**Arabidopsis thaliana At2g39270 – Probable adenylate kinase 6, chloroplastic**

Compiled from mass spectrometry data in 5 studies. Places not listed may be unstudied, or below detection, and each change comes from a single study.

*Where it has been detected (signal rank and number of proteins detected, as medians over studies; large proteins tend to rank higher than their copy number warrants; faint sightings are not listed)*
- cultured cells | #1300 of 3100 (2 studies, 1100 to 1500)
- whole plant | #2500 of 10000 (1 study)
- cell suspension culture | #2300 of 4800 (1 study)

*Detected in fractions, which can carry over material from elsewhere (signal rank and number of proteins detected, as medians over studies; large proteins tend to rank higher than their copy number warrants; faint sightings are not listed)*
- cell suspension culture, soluble fraction | #1200 of 6000 (1 study)